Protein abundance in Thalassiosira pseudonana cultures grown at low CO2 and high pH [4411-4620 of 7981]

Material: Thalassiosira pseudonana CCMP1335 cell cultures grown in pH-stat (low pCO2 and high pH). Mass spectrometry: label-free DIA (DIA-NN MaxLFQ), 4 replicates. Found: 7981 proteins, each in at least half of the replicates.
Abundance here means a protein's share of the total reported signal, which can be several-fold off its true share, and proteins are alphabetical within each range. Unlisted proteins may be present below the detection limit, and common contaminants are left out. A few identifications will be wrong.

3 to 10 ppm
- APM3 – Mu subunit of clathrin adaptor complex AP3
- APS3 – AP complex subunit sigma
- bZIP4 – Basic leucine zipper protein smilarity, DNA binding, transcription factor
- KAR3 – 3-oxoacyl-[acyl-carrier protein] reductase
- LAT1_1 – 1-acyl-sn-glycerol-3-phosphate acyltransferase
- Lig1 – DNA ligase
- MYB21 – MYB DNA binding protein/ transcription factor-like protein
- PCS3 – glutathione gamma-glutamylcysteinyltransferase
- rbcR-A – Probable RuBisCO transcriptional regulator
- RPC6 – RPC6, dna-directed RNA polymerases III 39 kDa polypeptide
- SIT1 – Silicon transporter
- THAPSDRAFT_10050 – Phosphodiester glycosidase domain-containing protein
- THAPSDRAFT_10136 – Smr domain-containing protein
- THAPSDRAFT_10198 – Methyltransferase domain-containing protein
- THAPSDRAFT_10236 – Uncharacterized protein
- THAPSDRAFT_10256 – Glycoside hydrolase family 19 catalytic domain-containing protein
- THAPSDRAFT_10396 – Flavin-containing monooxygenase
- THAPSDRAFT_11166 – U1-type domain-containing protein
- THAPSDRAFT_1132 – Actin-like ATPase domain-containing protein
- THAPSDRAFT_11337 – Uncharacterized protein
- THAPSDRAFT_11671 – Uncharacterized protein
- THAPSDRAFT_11739 – Uncharacterized protein
- THAPSDRAFT_12012 – DSBA-like thioredoxin domain-containing protein
- THAPSDRAFT_12052 – AB hydrolase-1 domain-containing protein
- THAPSDRAFT_1244 – Uncharacterized protein
- THAPSDRAFT_13444 – MTHFR SAM-binding regulatory domain-containing protein
- THAPSDRAFT_14028 – Hexose transporter 1
- THAPSDRAFT_1415 – Band 7 domain-containing protein
- THAPSDRAFT_15093 – Carboxypeptidase
- THAPSDRAFT_1615 – Vps72/YL1 C-terminal domain-containing protein
- THAPSDRAFT_16679 – Peptidyl-prolyl cis-trans isomerase
- THAPSDRAFT_1778 – Uncharacterized protein
- THAPSDRAFT_1842 – SET domain-containing protein
- THAPSDRAFT_1954 – Uncharacterized protein
- THAPSDRAFT_2009 – Uncharacterized protein
- THAPSDRAFT_20589 – MalT-like TPR region domain-containing protein
- THAPSDRAFT_20609 – ATP synthase protein I
- THAPSDRAFT_20618 – Uncharacterized protein
- THAPSDRAFT_20630 – Piwi domain-containing protein
- THAPSDRAFT_20745 – Deubiquitinating enzyme MINDY-3/4 conserved domain-containing protein
- THAPSDRAFT_20919 – dAMP1 SANT/Myb-like domain-containing protein
- THAPSDRAFT_20930 – Radical SAM core domain-containing protein
- THAPSDRAFT_21066 – Uncharacterized protein
- THAPSDRAFT_21421 – Flavin reductase like domain-containing protein
- THAPSDRAFT_21429 – SEA domain-containing protein
- THAPSDRAFT_21465 – Regulator of chromosome condensation
- THAPSDRAFT_21690 – Uncharacterized protein
- THAPSDRAFT_21715 – tRNA(Ile)-lysidine synthetase
- THAPSDRAFT_21753 – Phosphoglycerate mutase-like protein
- THAPSDRAFT_21832 – Fe2OG dioxygenase domain-containing protein
- THAPSDRAFT_21885 – RanBP2-type domain-containing protein
- THAPSDRAFT_21959 – RRM domain-containing protein
- THAPSDRAFT_21983 – Chitin-binding type-1 domain-containing protein
- THAPSDRAFT_21984 – Uncharacterized protein
- THAPSDRAFT_21986 – Mif2/CENP-C cupin domain-containing protein
- THAPSDRAFT_22036 – ribonuclease Z
- THAPSDRAFT_22064 – Uncharacterized protein
- THAPSDRAFT_22070 – Uncharacterized protein
- THAPSDRAFT_22099 – Uncharacterized protein
- THAPSDRAFT_22234 – PAS domain-containing protein
- THAPSDRAFT_2235 – J domain-containing protein
- THAPSDRAFT_22394 – Uncharacterized protein
- THAPSDRAFT_22430 – SOUL heme-binding protein
- THAPSDRAFT_22517 – Phosphatidylinositol-specific phospholipase C X domain-containing protein
- THAPSDRAFT_22533 – Uncharacterized protein
- THAPSDRAFT_22764 – Uncharacterized protein
- THAPSDRAFT_22862 – Uncharacterized protein
- THAPSDRAFT_22959 – DUF6824 domain-containing protein
- THAPSDRAFT_22984 – Gelsolin-like domain-containing protein
- THAPSDRAFT_23079 – Zinc finger C2H2 LYAR-type domain-containing protein
- THAPSDRAFT_2328 – Uncharacterized protein
- THAPSDRAFT_23657 – Globin domain-containing protein
- THAPSDRAFT_23694 – Right handed beta helix domain-containing protein
- THAPSDRAFT_24110 – Helicase-associated domain-containing protein
- THAPSDRAFT_24144 – J domain-containing protein
- THAPSDRAFT_24195 – Helicase-associated domain-containing protein
- THAPSDRAFT_2426 – Uncharacterized protein
- THAPSDRAFT_24281 – Uncharacterized protein
- THAPSDRAFT_24285 – Uncharacterized protein
- THAPSDRAFT_24331 – histone acetyltransferase
- THAPSDRAFT_24490 – Amine oxidase domain-containing protein
- THAPSDRAFT_24682 – Uncharacterized protein
- THAPSDRAFT_24747 – HMG box domain-containing protein
- THAPSDRAFT_24818 – PA14 domain-containing protein
- THAPSDRAFT_24893 – Pentacotripeptide-repeat region of PRORP domain-containing protein
- THAPSDRAFT_2494 – Uncharacterized protein
- THAPSDRAFT_25101 – Ion transport domain-containing protein
- THAPSDRAFT_25104 – Uncharacterized protein
- THAPSDRAFT_2515 – Uncharacterized protein
- THAPSDRAFT_25311 – Uncharacterized protein
- THAPSDRAFT_25587 – RING-type domain-containing protein
- THAPSDRAFT_2562 – Uncharacterized protein
- THAPSDRAFT_25669 – C2 domain-containing protein
- THAPSDRAFT_260786 – Glycerol-3-phosphate dehydrogenase [NAD(+)]
- THAPSDRAFT_260890 – Spindle assembly checkpoint component MAD1
- THAPSDRAFT_261140 – N-acetylgalactosaminide beta-1,3-galactosyltransferase
- THAPSDRAFT_261852 – tRNA (adenine(58)-N(1))-methyltransferase
- THAPSDRAFT_262041 – MI domain-containing protein
- THAPSDRAFT_262363 – Uncharacterized protein
- THAPSDRAFT_262704 – Nudix hydrolase domain-containing protein
- THAPSDRAFT_262855 – Oxidation resistance protein 1
- THAPSDRAFT_263361 – Adenylate cyclase
- THAPSDRAFT_263425 – Phosphoglycerate mutase
- THAPSDRAFT_263661 – Mitochondrial carrier protein
- THAPSDRAFT_263946 – Arginine kinase
- THAPSDRAFT_264096 – Copper chaperone Cox17
- THAPSDRAFT_264111 – Thioredoxin domain-containing protein
- THAPSDRAFT_264274 – Uncharacterized protein
- THAPSDRAFT_264276 – Vacuolar protein sorting-associated protein 8 central domain-containing protein
- THAPSDRAFT_264306 – Calcium-binding protein
- THAPSDRAFT_264651 – Thioredoxin domain-containing protein
- THAPSDRAFT_2647 – Glycoside hydrolase family 19 catalytic domain-containing protein
- THAPSDRAFT_2660 – Uncharacterized protein
- THAPSDRAFT_2663 – Tyrosyl-DNA phosphodiesterase
- THAPSDRAFT_268143 – Nudix hydrolase domain-containing protein
- THAPSDRAFT_268206 – Uncharacterized protein
- THAPSDRAFT_268262 – Succinate-semialdehyde dehydrogenase, mitochondrial
- THAPSDRAFT_268455 – Ribosomal RNA-processing protein 12-like conserved domain-containing protein
- THAPSDRAFT_268509 – L domain-like protein
- THAPSDRAFT_268668 – D,D-heptose 1,7-bisphosphate phosphatase
- THAPSDRAFT_268911 – thiopurine S-methyltransferase
- THAPSDRAFT_269097 – Transcription initiation factor TFIID subunit 12 domain-containing protein
- THAPSDRAFT_269763 – CMP/dCMP-type deaminase domain-containing protein
- THAPSDRAFT_2702 – PPIase cyclophilin-type domain-containing protein
- THAPSDRAFT_27922 – CAP-Gly domain-containing protein
- THAPSDRAFT_28038 – BTB domain-containing protein
- THAPSDRAFT_2936 – Phospholipid/glycerol acyltransferase domain-containing protein
- THAPSDRAFT_3001 – PDZ domain-containing protein
- THAPSDRAFT_31069 – Protein kinase domain-containing protein
- THAPSDRAFT_31673 – lipoyl synthase
- THAPSDRAFT_31674 – Transporter
- THAPSDRAFT_31764 – CNNM transmembrane domain-containing protein
- THAPSDRAFT_31932 – RNA helicase
- THAPSDRAFT_31951 – Uncharacterized protein
- THAPSDRAFT_32158 – CCAAT-binding factor domain-containing protein
- THAPSDRAFT_3261 – PH domain-containing protein
- THAPSDRAFT_3321 – Uncharacterized protein
- THAPSDRAFT_34176 – Ribosomal RNA-processing protein 8
- THAPSDRAFT_34357 – Fcf2 pre-rRNA processing C-terminal domain-containing protein
- THAPSDRAFT_34379 – FCP1 homology domain-containing protein
- THAPSDRAFT_34824 – Chloroplast ftsH
- THAPSDRAFT_3506 – DUF1995 domain-containing protein
- THAPSDRAFT_3680 – Uncharacterized protein
- THAPSDRAFT_36979 – PIN domain-containing protein
- THAPSDRAFT_37231 – HECT-type E3 ubiquitin transferase
- THAPSDRAFT_37724 – Adenosine deaminase
- THAPSDRAFT_37790 – Peptidyl-prolyl cis-trans isomerase
- THAPSDRAFT_3787 – DNA polymerase alpha subunit B
- THAPSDRAFT_38651 – Transmembrane protein
- THAPSDRAFT_38991 – Protein arginine methyltransferase NDUFAF7
- THAPSDRAFT_3919 – Nucleolar protein 12
- THAPSDRAFT_3953 – Uncharacterized protein
- THAPSDRAFT_39536 – DNA-directed RNA polymerase subunit
- THAPSDRAFT_3970 – Uncharacterized protein
- THAPSDRAFT_4105 – non-specific serine/threonine protein kinase
- THAPSDRAFT_4150 – BZIP domain-containing protein
- THAPSDRAFT_42687 – Uncharacterized protein
- THAPSDRAFT_42946 – ethanolamine-phosphate cytidylyltransferase
- THAPSDRAFT_4512 – Uncharacterized protein
- THAPSDRAFT_4862 – Bromo domain-containing protein
- THAPSDRAFT_4894 – Uncharacterized protein
- THAPSDRAFT_4976 – AB hydrolase-1 domain-containing protein
- THAPSDRAFT_4997 – Uncharacterized protein
- THAPSDRAFT_5045 – Uncharacterized protein
- THAPSDRAFT_5182 – Sulfotransferase domain-containing protein
- THAPSDRAFT_5233 – Uncharacterized protein
- THAPSDRAFT_5291 – Uncharacterized protein
- THAPSDRAFT_5332 – Uncharacterized protein
- THAPSDRAFT_5688 – Uncharacterized protein
- THAPSDRAFT_5858 – Uncharacterized protein
- THAPSDRAFT_5913 – BZIP domain-containing protein
- THAPSDRAFT_5944 – Uncharacterized protein
- THAPSDRAFT_6112 – Oxidation resistance protein 1
- THAPSDRAFT_6121 – PH domain-containing protein
- THAPSDRAFT_6357 – Fungal lipase-type domain-containing protein
- THAPSDRAFT_6368 – Uncharacterized protein
- THAPSDRAFT_7469 – Uncharacterized protein
- THAPSDRAFT_7719 – YbaK/aminoacyl-tRNA synthetase-associated domain-containing protein
- THAPSDRAFT_7725 – Uncharacterized protein
- THAPSDRAFT_7791 – Uncharacterized protein
- THAPSDRAFT_7839 – G-protein coupled receptors family 3 profile domain-containing protein
- THAPSDRAFT_7936 – Uncharacterized protein
- THAPSDRAFT_8215 – HSF-type DNA-binding domain-containing protein
- THAPSDRAFT_8327 – Thioesterase domain-containing protein
- THAPSDRAFT_8551 – DDHD domain-containing protein
- THAPSDRAFT_9238 – FHA domain-containing protein
- THAPSDRAFT_9263 – Uncharacterized protein
- THAPSDRAFT_9499 – Haloacid dehalogenase-like hydrolase
- THAPSDRAFT_9503 – GRIP domain-containing protein
- THAPSDRAFT_9598 – Uncharacterized protein
- THAPSDRAFT_9947 – Leucine-rich repeat-containing N-terminal plant-type domain-containing protein
- THAPSDRAFT_bd655 – Uncharacterized protein
- THAPS_10807 – HSF-type DNA-binding domain-containing protein
- THAPS_10812 – Uncharacterized protein
- THAPS_10907 – EF-hand domain-containing protein
- THAPS_23334 – Uncharacterized protein
- THAPS_23450 – Uncharacterized protein
- THAPS_23602 – START domain-containing protein
- THAPS_25434 – Rhodanese domain-containing protein
- THAPS_264492 – Peptidase C1A papain C-terminal domain-containing protein
- THAPS_269199 – Enoyl-CoA hydratase
- THAPS_269281 – Casein kinase I
- THAPS_269953 – Peptidase S49 domain-containing protein
- THAPS_41463 – Carboxypeptidase
- THAPS_6759 – Uncharacterized protein
- THAPS_6802 – Uncharacterized protein
- THAPS_6983 – Uncharacterized protein
- THAPS_7027 – Arf-GAP domain-containing protein
- THAPS_7093 – Fungal lipase-type domain-containing protein
- ubc – E2 ubiquitin-conjugating enzyme